**Cdca8 (Borealin) in Cricetulus griseus**

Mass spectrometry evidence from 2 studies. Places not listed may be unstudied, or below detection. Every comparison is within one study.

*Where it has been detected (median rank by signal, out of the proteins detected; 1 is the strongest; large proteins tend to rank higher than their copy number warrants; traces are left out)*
CHO-K1GS cells; no. 1200 of 4700 (1 study)
CHO-K1 cells; no. 2700 of 5000 (2 studies, 2400 to 3000)

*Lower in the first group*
non-antibody-producing CHO-K1GS cells grown in shake-flask culture | stationary phase (168 h) vs exponential growth phase (96 h) | 1.9× (n=4)